# Rv0063 Possible oxidoreductase in Mycobacterium tuberculosis

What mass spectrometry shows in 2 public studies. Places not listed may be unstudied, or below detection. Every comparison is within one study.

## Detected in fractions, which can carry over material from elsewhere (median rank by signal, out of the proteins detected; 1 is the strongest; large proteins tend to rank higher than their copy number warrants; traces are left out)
cultured cells, culture medium: rank 45 of 730 (1 study)

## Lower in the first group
acid stress pH 4.5 vs pH 6.5, in cell lysate of Mycobacterium tuberculosis clinical isolate S169 cultures: 1.6-fold (n=3)
acid stress pH 4.5 vs pH 6.5, in culture filtrate of Mycobacterium tuberculosis clinical isolate S169 cultures: 1.7-fold (n=3)